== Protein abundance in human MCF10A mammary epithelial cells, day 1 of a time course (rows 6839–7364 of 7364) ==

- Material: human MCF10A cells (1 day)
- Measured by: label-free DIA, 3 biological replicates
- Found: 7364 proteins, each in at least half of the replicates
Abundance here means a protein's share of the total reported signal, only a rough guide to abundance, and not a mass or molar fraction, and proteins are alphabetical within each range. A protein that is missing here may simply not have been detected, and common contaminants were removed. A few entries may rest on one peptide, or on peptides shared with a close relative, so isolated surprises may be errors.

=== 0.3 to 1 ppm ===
A4GALT (Lactosylceramide 4-alpha-galactosyltransferase); ADCK5 (Uncharacterized aarF domain-containing protein kinase 5); ADCY3 (Adenylate cyclase type 3); AGTPBP1 (Cytosolic carboxypeptidase 1); ALKBH3 (Alpha-ketoglutarate-dependent dioxygenase alkB homolog 3); AMMECR1 (Nuclear protein AMMECR1); ANKRD16 (Ankyrin repeat domain-containing protein 16); ARHGAP21 (Rho GTPase-activating protein 21); BANP (Protein BANP); BCAM (Basal cell adhesion molecule); BMPR2 (Bone morphogenetic protein receptor type-2).
C19orf12 (Protein C19orf12); C6orf47 (Uncharacterized protein C6orf47); CCDC61 (Centrosomal protein CCDC61); CD99L2 (CD99 antigen-like protein 2); CNST (Consortin); CYREN (Cell cycle regulator of non-homologous end joining); DCHS2 (Protocadherin-23); DMTN (Dematin); DNAJC25-GNG10 (Guanine nucleotide-binding protein subunit gamma); ELF3 (ETS-related transcription factor Elf-3); FAM117B (Protein FAM117B).
FBXW2 (F-box/WD repeat-containing protein 2); FHIP1B (FHF complex subunit HOOK-interacting protein 1B); FHOD3 (FH1/FH2 domain-containing protein 3); FRMD3 (FERM domain-containing protein 3); GLCE (D-glucuronyl C5-epimerase); GNA14 (Guanine nucleotide-binding protein subunit alpha-14); GPRIN1 (G protein-regulated inducer of neurite outgrowth 1); GRK6 (G protein-coupled receptor kinase 6); HAUS2 (HAUS augmin-like complex subunit 2); IDUA (Alpha-L-iduronidase); ING1 (Inhibitor of growth protein 1).
INSR (Insulin receptor); IQSEC1 (IQ motif and SEC7 domain-containing protein 1); ITGB8 (Integrin beta-8); ITPKB (Inositol-trisphosphate 3-kinase B); KBTBD6 (Kelch repeat and BTB domain-containing protein 6); KDF1 (Keratinocyte differentiation factor 1); KHNYN (Protein KHNYN); KLHDC10 (Kelch domain-containing protein 10); KYAT1 (Kynurenine--oxoglutarate transaminase 1); LSM11 (U7 snRNA-associated Sm-like protein LSm11); MEST (Mesoderm-specific transcript homolog protein).
MFAP3 (Microfibril-associated glycoprotein 3); MPDZ (Multiple PDZ domain protein); MRFAP1L2 (MORF4 family associated protein 1 like 2); MSRB2 (Methionine-R-sulfoxide reductase B2, mitochondrial); NEO1 (Neogenin); P4HTM (Transmembrane prolyl 4-hydroxylase); PDCD7 (Programmed cell death protein 7); PHYKPL (5-phosphohydroxy-L-lysine phospho-lyase); PIGQ (Phosphatidylinositol N-acetylglucosaminyltransferase subunit Q); PRKD1 (Serine/threonine-protein kinase D1); PTOV1 (Prostate tumor-overexpressed gene 1 protein).
PUSL1 (tRNA pseudouridine synthase-like 1); RBM23 (Probable RNA-binding protein 23); RMDN2 (Regulator of microtubule dynamics protein 2); RNF146 (E3 ubiquitin-protein ligase RNF146); SERPINB2 (Plasminogen activator inhibitor 2); SERPINI1 (Neuroserpin); SFT2D2 (Vesicle transport protein SFT2B); SHANK3 (SH3 and multiple ankyrin repeat domains protein 3); SIDT2 (SID1 transmembrane family member 2); SNAPC4 (snRNA-activating protein complex subunit 4); SP3 (Transcription factor Sp3).
TATDN3 (Deoxyribonuclease TATDN3); TBC1D8 (TBC1 domain family member 8); TCF12 (Transcription factor 12); TLCD1 (TLC domain-containing protein 1); TRAF3IP1 (TRAF3-interacting protein 1); TRIM36 (E3 ubiquitin-protein ligase TRIM36); TTC39B (Tetratricopeptide repeat protein 39B); TUT4 (Terminal uridylyltransferase 4); TYW3 (tRNA wybutosine-synthesizing protein 3 homolog); UNC13B (Protein unc-13 homolog B); VAMP4 (Vesicle-associated membrane protein 4).
VEZF1 (Vascular endothelial zinc finger 1); VSIR (V-type immunoglobulin domain-containing suppressor of T-cell activation); ZBTB2 (Zinc finger and BTB domain-containing protein 2); ZFHX3 (Zinc finger homeobox protein 3); ZFP62 (Zinc finger protein 62 homolog); ZNF385B (Zinc finger protein 385B); ZNF563 (Zinc finger protein 563).

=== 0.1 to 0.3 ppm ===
AASS (Alpha-aminoadipic semialdehyde synthase, mitochondrial); ABCC2 (ATP-binding cassette sub-family C member 2); ABCD1 (ATP-binding cassette sub-family D member 1); ACBD7 (Acyl-CoA-binding domain-containing protein 7); ACSS1 (Acetyl-coenzyme A synthetase 2-like, mitochondrial); ADCY9 (Adenylate cyclase type 9); ADGRF4 (Adhesion G protein-coupled receptor F4); ADIPOR1 (Adiponectin receptor protein 1); ANK1 (Ankyrin-1); ANKHD1-EIF4EBP3 (ANKHD1-EIF4EBP3 readthrough); ANKRD11 (Ankyrin repeat domain-containing protein 11); ANKRD13D (Ankyrin repeat domain-containing protein 13D); ANKRD2 (Ankyrin repeat domain-containing protein 2); ANKRD31 (Ankyrin repeat domain-containing protein 31); ANKRD40 (Ankyrin repeat domain-containing protein 40); ANTXR1 (Anthrax toxin receptor 1).
AP1AR (AP-1 complex-associated regulatory protein); APH1B (Gamma-secretase subunit APH-1B); ARAP2 (Arf-GAP with Rho-GAP domain, ANK repeat and PH domain-containing protein 2); AREG (Amphiregulin); ARID4A (AT-rich interactive domain-containing protein 4A); ARID4B (AT-rich interactive domain-containing protein 4B); ARNT2 (Aryl hydrocarbon receptor nuclear translocator 2); ASB1 (Ankyrin repeat and SOCS box protein 1); ASB9 (Ankyrin repeat and SOCS box protein 9); ASNSD1 (Asparagine synthetase domain-containing protein 1); ASPHD1 (Aspartate beta-hydroxylase domain-containing protein 1); ATP7A (Copper-transporting ATPase 1); ATXN1L (Ataxin-1-like); BBS2 (BBSome complex member BBS2); BEND3 (BEN domain-containing protein 3); BNIP3 (BCL2/adenovirus E1B 19 kDa protein-interacting protein 3).
BRPF1 (Peregrin); BRWD1 (Bromodomain and WD repeat-containing protein 1); BTBD9 (BTB/POZ domain-containing protein 9); BTD (Biotinidase); C11orf54 (Ester hydrolase C11orf54); C1orf21 (Uncharacterized protein C1orf21); C2CD2L (Phospholipid transfer protein C2CD2L); C6orf136 (Uncharacterized protein C6orf136); CASP2 (Caspase-2); CCDC28A (Coiled-coil domain-containing protein 28A); CCDC91 (Coiled-coil domain-containing protein 91); CCNC (Cyclin-C); CD14 (Monocyte differentiation antigen CD14); CDAN1 (Codanin-1); CENPX (Centromere protein X); CEP63 (Centrosomal protein of 63 kDa).
CERS5 (Ceramide synthase 5); CETN3 (Centrin-3); CFAP97 (Cilia- and flagella-associated protein 97); CHDH (Choline dehydrogenase, mitochondrial); CISD3 (CDGSH iron-sulfur domain-containing protein 3, mitochondrial); CLASRP (CLK4-associating serine/arginine rich protein); CMTM4 (CKLF-like MARVEL transmembrane domain-containing protein 4); COQ10A/COQ10B (Coenzyme Q-binding protein COQ10 homolog A, mitochondrial); CPEB2/CPEB3 (Cytoplasmic polyadenylation element-binding protein 2); CTC1 (CST complex subunit CTC1); CYB5R2 (NADH-cytochrome b5 reductase 2); CYP27B1 (25-hydroxyvitamin D-1 alpha hydroxylase, mitochondrial); CYTH1 (Cytohesin-1); DCAF4 (DDB1- and CUL4-associated factor 4); DCUN1D4 (DCN1-like protein 4); DENND3 (DENN domain-containing protein 3).
DFFB (DNA fragmentation factor subunit beta); DGLUCY (D-glutamate cyclase, mitochondrial); DIS3L (DIS3-like exonuclease 1); DKK1/DKK2 (Dickkopf-related protein 1); DNMT3B (DNA (cytosine-5)-methyltransferase 3B); DOCK8 (Dedicator of cytokinesis protein 8); DOP1A (Protein DOP1A); DROSHA (Ribonuclease 3); DXO (Decapping and exoribonuclease protein); EAPP (E2F-associated phosphoprotein); EDEM2 (ER degradation-enhancing alpha-mannosidase-like protein 2); EHD3 (EH domain-containing protein 3); EIF4E3 (Eukaryotic translation initiation factor 4E type 3); ELL2 (RNA polymerase II elongation factor ELL2); EPHB3 (Ephrin type-B receptor 3); ERCC8 (DNA excision repair protein ERCC-8).
ESR1 (Estrogen receptor); ETV6 (Transcription factor ETV6); EVI5L (EVI5-like protein); FADS1 (Acyl-CoA (8-3)-desaturase); FAM118B (Protein FAM118B); FAM89B (Leucine repeat adapter protein 25); FANCA (Fanconi anemia group A protein); FARP2 (FERM, ARHGEF and pleckstrin domain-containing protein 2); FBLN1 (Fibulin-1); FBXL19 (F-box/LRR-repeat protein 19); FOS (Protein c-Fos); FOXJ3 (Forkhead box protein J3); FOXRED2 (FAD-dependent oxidoreductase domain-containing protein 2); FUT11 (GDP-fucose protein O-fucosyltransferase 4); GBP3 (Guanylate-binding protein 3); GDPGP1 (GDP-D-glucose phosphorylase 1).
GNPTAB (N-acetylglucosamine-1-phosphotransferase subunits alpha/beta); GPC6 (Glypican-6); GPR39 (G-protein coupled receptor 39); GSDMA (Gasdermin-A); HAUS4 (HAUS augmin-like complex subunit 4); HCFC2 (Host cell factor 2); HERPUD1 (Homocysteine-responsive endoplasmic reticulum-resident ubiquitin-like domain member 1 protein); HFE (Hereditary hemochromatosis protein); HMBOX1 (Homeobox-containing protein 1); HS6ST2 (Heparan-sulfate 6-O-sulfotransferase 2); HSPB6 (Heat shock protein beta-6); HSPB8 (Heat shock protein beta-8); IBTK (Inhibitor of Bruton tyrosine kinase); ICE2 (Little elongation complex subunit 2); ICOSLG (ICOS ligand); IDNK (Probable gluconokinase).
IFT56 (Intraflagellar transport protein 56); IFT81 (Intraflagellar transport protein 81 homolog); IGFBP7 (Insulin-like growth factor-binding protein 7); ING2 (Inhibitor of growth protein 2); INTS15 (Integrator complex subunit 15); IRS1 (Insulin receptor substrate 1); JMJD1C (Probable JmjC domain-containing histone demethylation protein 2C); KAZN (Kazrin); KCTD21 (BTB/POZ domain-containing protein KCTD21); KDM5A (Lysine-specific demethylase 5A); KLHL36 (Kelch-like protein 36); LACC1 (Purine nucleoside phosphorylase LACC1); LITAF (Lipopolysaccharide-induced tumor necrosis factor-alpha factor); LNX2 (Ligand of Numb protein X 2); LOXL2 (Lysyl oxidase homolog 2); LYZ (Lysozyme C).
MAF1 (Repressor of RNA polymerase III transcription MAF1 homolog); MAGI3 (Membrane-associated guanylate kinase, WW and PDZ domain-containing protein 3); MAN1A1 (Mannosyl-oligosaccharide 1,2-alpha-mannosidase IA); MANBAL (Protein MANBAL); MAP4K3 (Mitogen-activated protein kinase kinase kinase kinase 3); MAP4K4 (Mitogen-activated protein kinase kinase kinase kinase 4); MAPDA (N6-Methyl-AMP deaminase); MAPK11 (Mitogen-activated protein kinase 11); MAST3 (Microtubule-associated serine/threonine-protein kinase 3); MBNL3 (Muscleblind-like protein 3); MBTPS1 (Membrane-bound transcription factor site-1 protease); MIB1 (E3 ubiquitin-protein ligase MIB1); MICOS10 (MICOS complex subunit MIC10); MMP24OS (Protein MMP24OS); MNT (Max-binding protein MNT); MPLKIP (M-phase-specific PLK1-interacting protein).
MROH2A (Maestro heat-like repeat-containing protein family member 2A); MSX2 (Homeobox protein MSX-2); MT-CO3 (Cytochrome c oxidase subunit 3); MTFMT (Methionyl-tRNA formyltransferase, mitochondrial); MTMR4 (Phosphatidylinositol-3,5-bisphosphate 3-phosphatase MTMR4); MTSS1 (Protein MTSS 1); MTURN (Maturin); MYL5 (Myosin light chain 5); MYO9A (Unconventional myosin-IXa); NAA11 (N-alpha-acetyltransferase 11); NCCRP1 (F-box only protein 50); NEK3 (Serine/threonine-protein kinase Nek3); NFIA (Nuclear factor 1 A-type); NFX1 (Transcriptional repressor NF-X1); NINJ1 (Ninjurin-1); NME6 (Nucleoside diphosphate kinase 6).
NOS1AP (Carboxyl-terminal PDZ ligand of neuronal nitric oxide synthase protein); NPHP4 (Nephrocystin-4); NPNT (Nephronectin); NRIP1 (Nuclear receptor-interacting protein 1); NSD3 (Histone-lysine N-methyltransferase NSD3); NSL1 (Kinetochore-associated protein NSL1 homolog); NSRP1 (Nuclear speckle splicing regulatory protein 1); OCC1 (Overexpressed in colon carcinoma 1 protein); ORMDL3 (ORM1-like protein 3); PAN3 (PAN2-PAN3 deadenylation complex subunit PAN3); PARP2 (Poly [ADP-ribose] polymerase 2); PASK (PAS domain-containing serine/threonine-protein kinase); PCNX3 (Pecanex-like protein 3); PEX13 (Peroxisomal membrane protein PEX13); PFKFB4 (6-phosphofructo-2-kinase/fructose-2,6-bisphosphatase 4); PHAF1 (Phagosome assembly factor 1).
PHYH (Phytanoyl-CoA dioxygenase, peroxisomal); PIGN (GPI ethanolamine phosphate transferase 1); PKP1 (Plakophilin-1); PLAT (Tissue-type plasminogen activator); PLEC (Plectin); PLEKHA3 (Pleckstrin homology domain-containing family A member 3); PLEKHA7 (Pleckstrin homology domain-containing family A member 7); PLEKHG6 (Pleckstrin homology domain-containing family G member 6); PLXNB1 (Plexin-B1); POMT1 (Protein O-mannosyl-transferase 1); POT1 (Protection of telomeres protein 1); PROS1 (Vitamin K-dependent protein S); PRR14 (Proline-rich protein 14); PRR3 (Proline-rich protein 3); PRSS41 (Serine protease 41); PSEN2 (Presenilin-2).
PSRC1 (Proline/serine-rich coiled-coil protein 1); PTPN18 (Tyrosine-protein phosphatase non-receptor type 18); PWWP2B (PWWP domain-containing protein 2B); PYROXD2 (Pyridine nucleotide-disulfide oxidoreductase domain-containing protein 2); Q7L0L9 (Transmembrane protein LOC653160); RAB19 (Ras-related protein Rab-19); RAB3IP (Rab-3A-interacting protein); RAD17 (Cell cycle checkpoint protein RAD17); RAD9A (Cell cycle checkpoint control protein RAD9A); RASA2 (Ras GTPase-activating protein 2); RCHY1 (RING finger and CHY zinc finger domain-containing protein 1); RFXANK (DNA-binding protein RFXANK); RGL2 (Ral guanine nucleotide dissociation stimulator-like 2); RGS12 (Regulator of G-protein signaling 12); RHBDF2 (Inactive rhomboid protein 2); RILP (Rab-interacting lysosomal protein).
RNPC3 (RNA-binding region-containing protein 3); ROR1 (Inactive tyrosine-protein kinase transmembrane receptor ROR1); RPGRIP1L (Protein fantom); RPP25 (Ribonuclease P protein subunit p25); RPUSD4 (Pseudouridylate synthase RPUSD4, mitochondrial); RWDD2B (RWD domain-containing protein 2B); RXYLT1 (Ribitol-5-phosphate xylosyltransferase 1); SCNN1B (Epithelial sodium channel subunit beta); SECISBP2L (Selenocysteine insertion sequence-binding protein 2-like); SELENOM (Selenoprotein M); SENP2 (Sentrin-specific protease 2); SEPTIN3 (Neuronal-specific septin-3); SERPINB13 (Serpin B13); SFR1 (Swi5-dependent recombination DNA repair protein 1 homolog); SGF29 (SAGA-associated factor 29); SIRPA (Tyrosine-protein phosphatase non-receptor type substrate 1).
SLC11A2 (Natural resistance-associated macrophage protein 2); SLC22A4 (Solute carrier family 22 member 4); SLC29A3 (Equilibrative nucleoside transporter 3); SLC35A1 (CMP-sialic acid transporter); SLC41A3 (Solute carrier family 41 member 3); SLC43A2 (Large neutral amino acids transporter small subunit 4); SLIT2 (Slit homolog 2 protein); SMIM13 (Small integral membrane protein 13); SMUG1 (Single-strand selective monofunctional uracil DNA glycosylase); SNAPC1 (snRNA-activating protein complex subunit 1); SNAPC5 (snRNA-activating protein complex subunit 5); SNX29 (Sorting nexin-29); SOS1 (Son of sevenless homolog 1); SP110 (Sp110 nuclear body protein); SPG11 (Spatacsin); SPHK2 (Sphingosine kinase 2).
SRD5A3 (Polyprenal reductase); SREK1IP1 (Protein SREK1IP1); STARD5 (StAR-related lipid transfer protein 5); STK17B (Serine/threonine-protein kinase 17B); SUPT20H (Transcription factor SPT20 homolog); SUPT7L (STAGA complex 65 subunit gamma); SYF2 (Pre-mRNA-splicing factor SYF2); TAF1/TAF1L (Transcription initiation factor TFIID subunit 1); TAF3 (Transcription initiation factor TFIID subunit 3); TASP1 (Threonine aspartase 1); TCF3 (Transcription factor E2-alpha); TICAM1 (TIR domain-containing adapter molecule 1); TIPIN (TIMELESS-interacting protein); TM7SF2 (Delta(14)-sterol reductase TM7SF2); TMEM164 (Transmembrane protein 164); TMOD2 (Tropomodulin-2).
TPK1 (Thiamine pyrophosphokinase 1); TRAF5 (TNF receptor-associated factor 5); TRAV18 (T cell receptor alpha variable 18); TRIM13 (E3 ubiquitin-protein ligase TRIM13); TRIM38 (E3 ubiquitin-protein ligase TRIM38); TRNAU1AP (tRNA selenocysteine 1-associated protein 1); TRPM8 (Transient receptor potential cation channel subfamily M member 8); TTLL7 (Tubulin polyglutamylase TTLL7); UBE2E2 (Ubiquitin-conjugating enzyme E2 E2); UGCG (Ceramide glucosyltransferase); UPP2 (Uridine phosphorylase 2); USP6NL (USP6 N-terminal-like protein); VDR (Vitamin D3 receptor); WASH6P (WAS protein family homolog 6); WDR24 (GATOR2 complex protein WDR24); WDR83 (WD repeat domain-containing protein 83).
WWOX (WW domain-containing oxidoreductase); YAF2 (YY1-associated factor 2); ZFP64 (Zinc finger protein 64); ZFX (Zinc finger X-chromosomal protein); ZNF146 (Zinc finger protein OZF); ZNF320 (Zinc finger protein 320); ZNF618 (Zinc finger protein 618); ZNF791 (Zinc finger protein 791).

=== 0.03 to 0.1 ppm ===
ABRAXAS1 (BRCA1-A complex subunit Abraxas 1); ACOT2 (Acyl-coenzyme A thioesterase 2, mitochondrial); AFG1L (AFG1-like ATPase); ANKH (Mineralization regulator ANKH); ANKIB1 (Ankyrin repeat and IBR domain-containing protein 1); AP3D1 (AP-3 complex subunit delta); ARHGEF28 (Rho guanine nucleotide exchange factor 28); ARSD (Arylsulfatase D); BRF1 (Transcription factor IIIB 90 kDa subunit); CACNA2D1 (Voltage-dependent calcium channel subunit alpha-2/delta-1); CARD10 (Caspase recruitment domain-containing protein 10); CBLB (E3 ubiquitin-protein ligase CBL-B); CCNE1 (G1/S-specific cyclin-E1); CDC45 (Cell division control protein 45 homolog); CEP120 (Centrosomal protein of 120 kDa); CLIP4 (CAP-Gly domain-containing linker protein 4); CTBS (Di-N-acetylchitobiase); DCP2 (m7GpppN-mRNA hydrolase); DDHD1 (Phospholipase DDHD1); DNAH10 (Dynein axonemal heavy chain 10); E4F1 (Transcription factor E4F1); EEF2KMT (Protein-lysine N-methyltransferase EEF2KMT); ELAPOR1 (Endosome/lysosome-associated apoptosis and autophagy regulator 1); EPC1 (Enhancer of polycomb homolog 1); FBXO11 (F-box only protein 11).
FBXO6 (F-box only protein 6); FOXC2 (Forkhead box protein C2); FYB1 (FYN-binding protein 1); GAREM1 (GRB2-associated and regulator of MAPK protein 1); GEN1 (Flap endonuclease GEN homolog 1); GLB1L2 (Beta-galactosidase-1-like protein 2); GPSM1 (G-protein-signaling modulator 1); GXYLT2 (Glucoside xylosyltransferase 2); GZF1 (GDNF-inducible zinc finger protein 1); HERPUD2 (Homocysteine-responsive endoplasmic reticulum-resident ubiquitin-like domain member 2 protein); HMG20B (SWI/SNF-related matrix-associated actin-dependent regulator of chromatin subfamily E member 1-related); IFT22 (Intraflagellar transport protein 22 homolog); INPP5B (Type II inositol 1,4,5-trisphosphate 5-phosphatase); JAG1 (Protein jagged-1); KDM3A (Lysine-specific demethylase 3A); KIAA0513 (Uncharacterized protein KIAA0513); KIF16B (Kinesin-like protein KIF16B); KITLG (Kit ligand); LPAR2 (Lysophosphatidic acid receptor 2); LRRC42 (Leucine-rich repeat-containing protein 42); LRRC58 (Leucine-rich repeat-containing protein 58); LTBP3 (Latent-transforming growth factor beta-binding protein 3); MAFK (Transcription factor MafK); MANSC1 (MANSC domain-containing protein 1); MARK4 (MAP/microtubule affinity-regulating kinase 4).
MARVELD2 (MARVEL domain-containing protein 2); MARVELD3 (MARVEL domain-containing protein 3); MED31 (Mediator of RNA polymerase II transcription subunit 31); MLXIP (MLX-interacting protein); MMACHC (Cyanocobalamin reductase / alkylcobalamin dealkylase); MTRF1L (Peptide chain release factor 1-like, mitochondrial); MYH2 (Myosin-2); MYH7 (Myosin-7); NKAPD1 (Uncharacterized protein NKAPD1); NUDT8 (Mitochondrial coenzyme A diphosphatase NUDT8); PAQR4 (Progestin and adipoQ receptor family member 4); PATZ1 (POZ-, AT hook-, and zinc finger-containing protein 1); PCDHGA12/PCDHGC3/PCDHGB4/… (Protocadherin gamma-A12); PCMTD1 (Protein-L-isoaspartate O-methyltransferase domain-containing protein 1); PHACTR2 (Phosphatase and actin regulator 2); PIAS2 (E3 SUMO-protein ligase PIAS2); PKIB (cAMP-dependent protein kinase inhibitor beta); PLEKHM2 (Pleckstrin homology domain-containing family M member 2); PNPLA8 (Calcium-independent phospholipase A2-gamma); POLI (DNA polymerase iota); PPM1H (Protein phosphatase 1H); RAD51AP1 (RAD51-associated protein 1); RNF121 (E3 ubiquitin ligase RNF121); RNF168 (E3 ubiquitin-protein ligase RNF168); RUBCN (Run domain Beclin-1-interacting and cysteine-rich domain-containing protein).
SAMD12 (Sterile alpha motif domain-containing protein 12); SASS6 (Spindle assembly abnormal protein 6 homolog); SDHAF1 (Succinate dehydrogenase assembly factor 1, mitochondrial); SLC12A6 (Solute carrier family 12 member 6); SLC25A16 (Solute carrier family 25 member 16); SLC29A2 (Equilibrative nucleoside transporter 2); SLC39A9 (Zinc transporter ZIP9); SLC66A2 (Solute carrier family 66 member 2); SMIM29 (Small integral membrane protein 29); SMPDL3A (Cyclic GMP-AMP phosphodiesterase SMPDL3A); SNAPC3 (snRNA-activating protein complex subunit 3); SOX13 (Transcription factor SOX-13); SPRY2 (Protein sprouty homolog 2); SRD5A1 (3-oxo-5-alpha-steroid 4-dehydrogenase 1); STK16 (Serine/threonine-protein kinase 16); SZT2 (KICSTOR complex protein SZT2); TADA3 (Transcriptional adapter 3); TAF5L (TAF5-like RNA polymerase II p300/CBP-associated factor-associated factor 65 kDa subunit 5L); TMEM14DP/TMEM14B (Transmembrane protein 14DP); TMEM186 (Transmembrane protein 186); TNIP2 (TNFAIP3-interacting protein 2); TRAPPC6A (Trafficking protein particle complex subunit 6A); TRIM37 (E3 ubiquitin-protein ligase TRIM37); TRPV4 (Transient receptor potential cation channel subfamily V member 4); TSPAN3 (Tetraspanin-3).
TTC9 (Tetratricopeptide repeat protein 9A); TXNRD3 (Thioredoxin reductase 3); UBN2 (Ubinuclein-2); UQCC4 (Ubiquinol-cytochrome c reductase complex assembly factor 4); USP43 (Ubiquitin carboxyl-terminal hydrolase 43); V9GYH0 (Homeobox domain-containing protein); VCF1 (Protein VCF1); VCPKMT (Protein N-lysine methyltransferase METTL21D); VPS13B (Intermembrane lipid transfer protein VPS13B); WDFY3 (WD repeat and FYVE domain-containing protein 3); WWTR1 (WW domain-containing transcription regulator protein 1); ZBED6 (Zinc finger BED domain-containing protein 6); ZFYVE9 (Zinc finger FYVE domain-containing protein 9); ZNF141 (Zinc finger protein 141); ZNF324/ZNF324B (Zinc finger protein 324A); ZNF460 (Zinc finger protein 460); ZNHIT1 (Zinc finger HIT domain-containing protein 1); ZNRF1 (E3 ubiquitin-protein ligase ZNRF1).

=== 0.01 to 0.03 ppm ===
ANKRD44 (Serine/threonine-protein phosphatase 6 regulatory ankyrin repeat subunit B); ARHGAP31 (Rho GTPase-activating protein 31); CDKN1A (Cyclin-dependent kinase inhibitor 1); CIR1 (Corepressor interacting with RBPJ 1); CLCN2 (Chloride channel protein 2); CRB3 (Protein crumbs homolog 3); CTNND2 (Catenin delta-2); DNAJC14 (DnaJ homolog subfamily C member 14); INO80B (INO80 complex subunit B); JMJD8 (JmjC domain-containing protein 8); KIF13A (Kinesin-like protein KIF13A); LYPD3 (Ly6/PLAUR domain-containing protein 3).
MB (Myoglobin); MEGF8 (Multiple epidermal growth factor-like domains protein 8); MTMR3 (Phosphatidylinositol-3,5-bisphosphate 3-phosphatase MTMR3); NR2C2 (Nuclear receptor subfamily 2 group C member 2); NUDT7 (Peroxisomal coenzyme A diphosphatase NUDT7); PCGF5 (Polycomb group RING finger protein 5); PCGF6 (Polycomb group RING finger protein 6); PKD2 (Polycystin-2); POMT2 (Protein O-mannosyl-transferase 2); PTPRJ (Receptor-type tyrosine-protein phosphatase eta); PUS7L (Pseudouridylate synthase PUS7L); RAPGEFL1 (Rap guanine nucleotide exchange factor-like 1).
RBL1 (Retinoblastoma-like protein 1); SOWAHA (Ankyrin repeat domain-containing protein SOWAHA); STC2 (Stanniocalcin-2); SYTL1 (Synaptotagmin-like protein 1); TOMM7 (Mitochondrial import receptor subunit TOM7 homolog).

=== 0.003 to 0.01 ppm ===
CEBPG (CCAAT/enhancer-binding protein gamma); CENPA (Histone H3-like centromeric protein A); ING3 (Inhibitor of growth protein 3); KLHDC3 (Kelch domain-containing protein 3); KMT5C (Histone-lysine N-methyltransferase KMT5C); RTEL1 (Regulator of telomere elongation helicase 1); SS18L1 (Calcium-responsive transactivator); TTC39A (HCG40295, isoform CRA_d); ZBTB40 (Zinc finger and BTB domain-containing protein 40); ZCCHC7 (Zinc finger CCHC domain-containing protein 7); ZNF385A (Zinc finger protein 385A); ZNF414 (Zinc finger protein 414).
ZNF555 (Zinc finger protein 555).

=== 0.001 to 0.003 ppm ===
CBX2 (Chromobox protein homolog 2).

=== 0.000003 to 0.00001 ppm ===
PPFIBP2 (Liprin-beta-2).